Proteome of laser-microdissected CD45-positive immune cell regions from a human gastric cancer FFPE section (rows 1–233 of 1633)

A formalin-fixed, paraffin-embedded gastric cancer section from one patient was stained by multiplex immunohistochemistry. In this panel, CD45, the pan-leukocyte marker, identified immune cells. CD45-positive regions were isolated by laser capture microdissection and measured by data-independent acquisition mass spectrometry.

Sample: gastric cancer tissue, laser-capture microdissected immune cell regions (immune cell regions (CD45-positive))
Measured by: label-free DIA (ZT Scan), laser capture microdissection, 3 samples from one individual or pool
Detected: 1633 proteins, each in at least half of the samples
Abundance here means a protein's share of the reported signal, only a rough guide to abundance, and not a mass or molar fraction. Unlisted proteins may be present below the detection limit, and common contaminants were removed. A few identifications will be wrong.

| Symbol | Accession | Name | Amount (%) |
| --- | --- | --- | --- |
| H4C1 | P62805 | Histone H4 | 12 |
| H2AC4/H2AC25/H2AC6 | P04908 | Histone H2A type 1-B/E | 11 |
| H2BC12/H2BC5/H2BC4/… | O60814 | Histone H2B type 1-K | 8 |
| ACTG1 | P63261 | Actin, cytoplasmic 2 | 6.9 |
| H3C1 | P68431 | Histone H3.1 | 4.8 |
| H1-4 | P10412 | Histone H1.4 | 1.5 |
| VIM | P08670 | Vimentin | 1.5 |
| ALB | P02768 | Albumin | 1.3 |
| HBB | P68871 | Hemoglobin subunit beta | 1.2 |
| FBN1 | P35555 | Fibrillin-1 | 1.1 |
| ACTBL2 | Q562R1 | Beta-actin-like protein 2 | 1 |
| H1-2 | P16403 | Histone H1.2 | 0.88 |
| EEF1A1/EEF1A1P5 | P68104 | Elongation factor 1-alpha 1 | 0.84 |
| KRT8 | P05787 | Keratin, type II cytoskeletal 8 | 0.78 |
| H3-7 | Q5TEC6 | Histone H3-7 | 0.7 |
| TUBB4B | P68371 | Tubulin beta-4B chain | 0.68 |
| H2BC1 | Q96A08 | Histone H2B type 1-A | 0.68 |
| YWHAB | P31946 | 14-3-3 protein beta/alpha | 0.56 |
| GAPDH | P04406 | Glyceraldehyde-3-phosphate dehydrogenase | 0.55 |
| DEFA1/DEFA3 | P59665 | Neutrophil defensin 1 | 0.48 |
| LCP1 | P13796 | Plastin-2 | 0.48 |
| CORO1A | P31146 | Coronin-1A | 0.42 |
| TUBA1B | P68363 | Tubulin alpha-1B chain | 0.41 |
| PRDX1 | Q06830 | Peroxiredoxin-1 | 0.39 |
| HSP90AB1 | P08238 | Heat shock protein HSP 90-beta | 0.39 |
| MYH9 | P35579 | Myosin-9 | 0.38 |
| MSN | P26038 | Moesin | 0.38 |
| UBB/UBC/RPS27A/… | P0CG47 | Polyubiquitin-B | 0.37 |
| POTEKP | Q9BYX7 | Putative beta-actin-like protein 3 | 0.34 |
| CXCL13 | O43927 | C-X-C motif chemokine 13 | 0.32 |
| S100A6 | P06703 | Protein S100-A6 | 0.29 |
| LDHA | P00338 | L-lactate dehydrogenase A chain | 0.28 |
| LMNB2 | Q03252 | Lamin-B2 | 0.27 |
| ANXA5 | P08758 | Annexin A5 | 0.27 |
| ANXA6 | P08133 | Annexin A6 | 0.26 |
| ATP5F1A | P25705 | ATP synthase F(1) complex subunit alpha, mitochondrial | 0.25 |
| COL6A3 | P12111 | Collagen alpha-3(VI) chain | 0.25 |
| VTN | P04004 | Vitronectin | 0.24 |
| COL1A2 | P08123 | Collagen alpha-2(I) chain | 0.23 |
| PKM | P14618 | Pyruvate kinase PKM | 0.22 |
| HSPA1A/HSPA1B | P0DMV8 | Heat shock 70 kDa protein 1A | 0.21 |
| LMNA | P02545 | Prelamin-A/C | 0.21 |
| SLC25A5 | P05141 | ADP/ATP translocase 2 | 0.21 |
| TUBB2A | Q13885 | Tubulin beta-2A chain | 0.2 |
| EMILIN1 | Q9Y6C2 | EMILIN-1 | 0.2 |
| IGHG3 | P01860 | Immunoglobulin heavy constant gamma 3 | 0.19 |
| CFL1 | P23528 | Cofilin-1 | 0.19 |
| SH3PXD2A | Q5TCZ1 | SH3 and PX domain-containing protein 2A | 0.19 |
| SFN | P31947 | 14-3-3 protein sigma | 0.18 |
| ENO1 | P06733 | Alpha-enolase | 0.18 |
| PCDHB15 | Q9Y5E8 | Protocadherin beta-15 | 0.18 |
| MT-CO2 | P00403 | Cytochrome c oxidase subunit 2 | 0.17 |
| EEF2 | P13639 | Elongation factor 2 | 0.16 |
| TPM2 | P07951 | Tropomyosin beta chain | 0.16 |
| ARHGDIB | P52566 | Rho GDP-dissociation inhibitor 2 | 0.16 |
| HSPA8 | P11142 | Heat shock cognate 71 kDa protein | 0.16 |
| ANXA2 | P07355 | Annexin A2 | 0.16 |
| RAC2 | P15153 | Ras-related C3 botulinum toxin substrate 2 | 0.15 |
| NONO | Q15233 | Non-POU domain-containing octamer-binding protein | 0.15 |
| ARPC4 | P59998 | Actin-related protein 2/3 complex subunit 4 | 0.15 |
| TGM2 | P21980 | Protein-glutamine gamma-glutamyltransferase 2 | 0.15 |
| WDR1 | O75083 | WD repeat-containing protein 1 | 0.15 |
| HNRNPU | Q00839 | Heterogeneous nuclear ribonucleoprotein U | 0.15 |
| ENO2 | P09104 | Gamma-enolase | 0.15 |
| PPIA | P62937 | Peptidyl-prolyl cis-trans isomerase A | 0.15 |
| HSPA5 | P11021 | Endoplasmic reticulum chaperone BiP | 0.15 |
| HSPB1 | P04792 | Heat shock protein beta-1 | 0.14 |
| IGHA2 | P01877 | Immunoglobulin heavy constant alpha 2 | 0.13 |
| H1-5 | P16401 | Histone H1.5 | 0.13 |
| RAC1 | P63000 | Ras-related C3 botulinum toxin substrate 1 | 0.13 |
| MACROH2A1 | O75367 | Core histone macro-H2A.1 | 0.13 |
| HSP90B1 | P14625 | Endoplasmin | 0.13 |
| NCL | P19338 | Nucleolin | 0.13 |
| H1-10 | Q92522 | Histone H1.10 | 0.12 |
| HNRNPC | P07910 | Heterogeneous nuclear ribonucleoproteins C1/C2 | 0.12 |
| ALDOA | P04075 | Fructose-bisphosphate aldolase A | 0.12 |
| LDHB | P07195 | L-lactate dehydrogenase B chain | 0.12 |
| HBA1 | P69905 | Hemoglobin subunit alpha | 0.12 |
| EIF4A2 | Q14240 | Eukaryotic initiation factor 4A-II | 0.11 |
| HNRNPA2B1 | P22626 | Heterogeneous nuclear ribonucleoproteins A2/B1 | 0.11 |
| COL6A1 | P12109 | Collagen alpha-1(VI) chain | 0.11 |
| CLIC1 | O00299 | Chloride intracellular channel protein 1 | 0.11 |
| TUBB | P07437 | Tubulin beta chain | 0.11 |
| ACTA2 | P62736 | Actin, aortic smooth muscle | 0.11 |
| PRDX3 | P30048 | Thioredoxin-dependent peroxide reductase, mitochondrial | 0.11 |
| MIF | P14174 | Macrophage migration inhibitory factor | 0.11 |
| DLST | P36957 | Dihydrolipoyllysine-residue succinyltransferase component of 2-oxoglutarate dehydrogenase complex, mitochondrial | 0.11 |
| RPSA | P08865 | Small ribosomal subunit protein uS2 | 0.1 |
| LMNB1 | P20700 | Lamin-B1 | 0.1 |
| IGHA1 | P01876 | Immunoglobulin heavy constant alpha 1 | 0.1 |
| ATP5F1B | P06576 | ATP synthase F(1) complex subunit beta, mitochondrial | 0.1 |
| IDH2 | P48735 | Isocitrate dehydrogenase [NADP], mitochondrial | 0.1 |
| RPS3 | P23396 | Small ribosomal subunit protein uS3 | 0.1 |
| COL3A1 | P02461 | Collagen alpha-1(III) chain | 0.1 |
| TAGLN2 | P37802 | Transgelin-2 | 0.099 |
| IGHG2 | P01859 | Immunoglobulin heavy constant gamma 2 | 0.097 |
| APCS | P02743 | Serum amyloid P-component | 0.096 |
| EEF1G | P26641 | Elongation factor 1-gamma | 0.095 |
| FLNA | P21333 | Filamin-A | 0.094 |
| PSME1 | Q06323 | Proteasome activator complex subunit 1 | 0.093 |
| CLTC | Q00610 | Clathrin heavy chain 1 | 0.092 |
| HSPD1 | P10809 | 60 kDa heat shock protein, mitochondrial | 0.091 |
| EZR | P15311 | Ezrin | 0.091 |
| COL6A2 | P12110 | Collagen alpha-2(VI) chain | 0.09 |
| DES | P17661 | Desmin | 0.089 |
| RPL8 | P62917 | Large ribosomal subunit protein uL2 | 0.088 |
| HSPE1 | P61604 | 10 kDa heat shock protein, mitochondrial | 0.088 |
| HLA-DRB1 | P01911 | HLA class II histocompatibility antigen, DRB1 beta chain | 0.086 |
| DDX39B | Q13838 | Spliceosome RNA helicase DDX39B | 0.085 |
| S100A4 | P26447 | Protein S100-A4 | 0.085 |
| IQGAP1 | P46940 | Ras GTPase-activating-like protein IQGAP1 | 0.083 |
| H2BC20P/H2BC19P | Q6DN03 | Putative histone H2B type 2-C | 0.081 |
| LAP3 | P28838 | Cytosol aminopeptidase | 0.079 |
| SRSF4/SRSF6 | Q08170 | Serine/arginine-rich splicing factor 4 | 0.078 |
| HNRNPDL | O14979 | Heterogeneous nuclear ribonucleoprotein D-like | 0.078 |
| PSMA1 | P25786 | Proteasome subunit alpha type-1 | 0.078 |
| SNRPB/SNRPN | P14678 | Small nuclear ribonucleoprotein-associated proteins B and B' | 0.077 |
| PHB1 | P35232 | Prohibitin 1 | 0.076 |
| IGHG1 | P01857 | Immunoglobulin heavy constant gamma 1 | 0.076 |
| PDIA3 | P30101 | Protein disulfide-isomerase A3 | 0.075 |
| ACTN1 | P12814 | Alpha-actinin-1 | 0.075 |
| GATD3 | P0DPI2 | Glutamine amidotransferase-like class 1 domain-containing protein 3, mitochondrial | 0.075 |
| PRKDC | P78527 | DNA-dependent protein kinase catalytic subunit | 0.075 |
| RPL13 | P26373 | Large ribosomal subunit protein eL13 | 0.073 |
| FABP5 | Q01469 | Fatty acid-binding protein 5 | 0.072 |
| AHCY | P23526 | Adenosylhomocysteinase | 0.072 |
| RPS16 | P62249 | Small ribosomal subunit protein uS9 | 0.071 |
| RPS13 | P62277 | Small ribosomal subunit protein uS15 | 0.071 |
| RPS26 | P62854 | Small ribosomal subunit protein eS26 | 0.071 |
| PFN1 | P07737 | Profilin-1 | 0.07 |
| MFAP2 | P55001 | Microfibrillar-associated protein 2 | 0.069 |
| RPS9 | P46781 | Small ribosomal subunit protein uS4 | 0.069 |
| HSD17B10 | Q99714 | 3-hydroxyacyl-CoA dehydrogenase type-2 | 0.068 |
| PGK1 | P00558 | Phosphoglycerate kinase 1 | 0.068 |
| ARPC3 | O15145 | Actin-related protein 2/3 complex subunit 3 | 0.068 |
| ARPC5 | O15511 | Actin-related protein 2/3 complex subunit 5 | 0.067 |
| DSP | P15924 | Desmoplakin | 0.066 |
| IGKV3-20 | P01619 | Immunoglobulin kappa variable 3-20 | 0.065 |
| TPM4 | P67936 | Tropomyosin alpha-4 chain | 0.065 |
| COTL1 | Q14019 | Coactosin-like protein | 0.064 |
| IGHM | P01871 | Immunoglobulin heavy constant mu | 0.064 |
| PTPN6 | P29350 | Tyrosine-protein phosphatase non-receptor type 6 | 0.062 |
| NPM1 | P06748 | Nucleophosmin | 0.061 |
| ACTR3 | P61158 | Actin-related protein 3 | 0.061 |
| GSN | P06396 | Gelsolin | 0.061 |
| RPS25 | P62851 | Small ribosomal subunit protein eS25 | 0.06 |
| COL1A1 | P02452 | Collagen alpha-1(I) chain | 0.059 |
| HK1 | P19367 | Hexokinase-1 | 0.059 |
| VCP | P55072 | Transitional endoplasmic reticulum ATPase | 0.058 |
| GANAB | Q14697 | Neutral alpha-glucosidase AB | 0.058 |
| PFKM | P08237 | ATP-dependent 6-phosphofructokinase, muscle type | 0.058 |
| HADHB | P55084 | Trifunctional enzyme subunit beta, mitochondrial | 0.058 |
| HNRNPR | O43390 | Heterogeneous nuclear ribonucleoprotein R | 0.057 |
| ANXA1 | P04083 | Annexin A1 | 0.057 |
| HSPA2 | P54652 | Heat shock-related 70 kDa protein 2 | 0.055 |
| MYL6 | P60660 | Myosin light polypeptide 6 | 0.055 |
| TPM3 | P06753 | Tropomyosin alpha-3 chain | 0.055 |
| PLEC | Q15149 | Plectin | 0.055 |
| RPS15A | P62244 | Small ribosomal subunit protein uS8 | 0.054 |
| RPL6 | Q02878 | Large ribosomal subunit protein eL6 | 0.054 |
| TUFM | P49411 | Elongation factor Tu, mitochondrial | 0.054 |
| CRYZ | Q08257 | Quinone oxidoreductase | 0.053 |
| MAPK1 | P28482 | Mitogen-activated protein kinase 1 | 0.052 |
| HLA-A | P04439 | HLA class I histocompatibility antigen, A alpha chain | 0.052 |
| MDH2 | P40926 | Malate dehydrogenase, mitochondrial | 0.052 |
| GDI2 | P50395 | Rab GDP dissociation inhibitor beta | 0.052 |
| RACK1 | P63244 | Small ribosomal subunit protein RACK1 | 0.051 |
| CR2 | P20023 | Complement receptor type 2 | 0.051 |
| ARPC2 | O15144 | Actin-related protein 2/3 complex subunit 2 | 0.051 |
| CAPN1 | P07384 | Calpain-1 catalytic subunit | 0.05 |
| TAPBP | O15533 | Tapasin | 0.05 |
| RPS4X | P62701 | Small ribosomal subunit protein eS4, X isoform | 0.05 |
| LGALS3 | P17931 | Galectin-3 | 0.05 |
| RPS18 | P62269 | Small ribosomal subunit protein uS13 | 0.05 |
| GMFG | O60234 | Glia maturation factor gamma | 0.049 |
| PRDX6 | P30041 | Peroxiredoxin-6 | 0.047 |
| TPI1 | P60174 | Triosephosphate isomerase | 0.047 |
| XRCC6 | P12956 | X-ray repair cross-complementing protein 6 | 0.047 |
| GNAI2 | P04899 | Guanine nucleotide-binding protein G(i) subunit alpha-2 | 0.047 |
| COL8A1 | P27658 | Collagen alpha-1(VIII) chain | 0.046 |
| MYH10 | P35580 | Myosin-10 | 0.046 |
| EPX | P11678 | Eosinophil peroxidase | 0.046 |
| PPIB | P23284 | Peptidyl-prolyl cis-trans isomerase B | 0.045 |
| HSP90AA1 | P07900 | Heat shock protein HSP 90-alpha | 0.045 |
| SLC25A3 | Q00325 | Solute carrier family 25 member 3 | 0.045 |
| NAGK | Q9UJ70 | N-acetyl-D-glucosamine kinase | 0.045 |
| CCT8 | P50990 | T-complex protein 1 subunit theta | 0.044 |
| TLN1 | Q9Y490 | Talin-1 | 0.044 |
| H2AZ1/H2AZ2 | P0C0S5 | Histone H2A.Z | 0.044 |
| HBD | P02042 | Hemoglobin subunit delta | 0.044 |
| CAP1 | Q01518 | Adenylyl cyclase-associated protein 1 | 0.044 |
| MFAP4 | P55083 | Microfibril-associated glycoprotein 4 | 0.043 |
| CCL19 | Q99731 | C-C motif chemokine 19 | 0.043 |
| SRSF3 | P84103 | Serine/arginine-rich splicing factor 3 | 0.042 |
| PHB2 | Q99623 | Prohibitin-2 | 0.042 |
| CNDP2 | Q96KP4 | Cytosolic non-specific dipeptidase | 0.042 |
| TF | P02787 | Serotransferrin | 0.042 |
| CCT5 | P48643 | T-complex protein 1 subunit epsilon | 0.042 |
| HLA-B | P01889 | HLA class I histocompatibility antigen, B alpha chain | 0.042 |
| RPL27A | P46776 | Large ribosomal subunit protein uL15 | 0.041 |
| ARL6IP5 | O75915 | PRA1 family protein 3 | 0.041 |
| UQCRC1 | P31930 | Cytochrome b-c1 complex subunit 1, mitochondrial | 0.041 |
| COPA | P53621 | Coatomer subunit alpha | 0.041 |
| YWHAZ | P63104 | 14-3-3 protein zeta/delta | 0.04 |
| PSMA4 | P25789 | Proteasome subunit alpha type-4 | 0.04 |
| C3 | P01024 | Complement C3 | 0.04 |
| RPL34 | P49207 | Large ribosomal subunit protein eL34 | 0.04 |
| SPTBN1 | Q01082 | Spectrin beta chain, non-erythrocytic 1 | 0.039 |
| RAN | P62826 | GTP-binding nuclear protein Ran | 0.039 |
| ARF3/ARF1 | P61204 | ADP-ribosylation factor 3 | 0.039 |
| CLU | P10909 | Clusterin | 0.039 |
| SERPINB9 | P50453 | Serpin B9 | 0.039 |
| SH3BGRL3 | Q9H299 | SH3 domain-binding glutamic acid-rich-like protein 3 | 0.039 |
| CS | O75390 | Citrate synthase, mitochondrial | 0.039 |
| RPL10A | P62906 | Large ribosomal subunit protein uL1 | 0.038 |
| RHOC/RHOA | P08134 | Rho-related GTP-binding protein RhoC | 0.038 |
| H1-0 | P07305 | Histone H1.0 | 0.038 |
| H2AC21 | Q8IUE6 | Histone H2A type 2-B | 0.038 |
| LMOD1 | P29536 | Leiomodin-1 | 0.037 |
| FBLN5 | Q9UBX5 | Fibulin-5 | 0.037 |
| RPS2 | P15880 | Small ribosomal subunit protein uS5 | 0.037 |
| ECHDC1 | Q9NTX5 | Ethylmalonyl-CoA decarboxylase | 0.037 |
| SEC11A | P67812 | Signal peptidase complex catalytic subunit SEC11A | 0.037 |
| PRDX5 | P30044 | Peroxiredoxin-5, mitochondrial | 0.037 |
| PFKL | P17858 | ATP-dependent 6-phosphofructokinase, liver type | 0.037 |
| LGALS7 | P47929 | Galectin-7 | 0.036 |
| PARK7 | Q99497 | Parkinson disease protein 7 | 0.036 |
| TYMP | P19971 | Thymidine phosphorylase | 0.036 |
| CAPG | P40121 | Macrophage-capping protein | 0.036 |
| NME1 | P15531 | Nucleoside diphosphate kinase A | 0.036 |
| PRG2 | P13727 | Bone marrow proteoglycan | 0.036 |
| GNB2 | P62879 | Guanine nucleotide-binding protein G(I)/G(S)/G(T) subunit beta-2 | 0.035 |
| ANXA11 | P50995 | Annexin A11 | 0.035 |

Core and linker histones dominate, as expected for lymphocytes, which have little cytoplasm relative to their nuclei. The leukocyte proteins plastin-2 and coronin-1A are high. So is CXCL13, a chemokine that organizes B-cell follicles. Fibrillin-1, collagens, albumin and hemoglobin show that the cut regions also contain surrounding stroma and blood.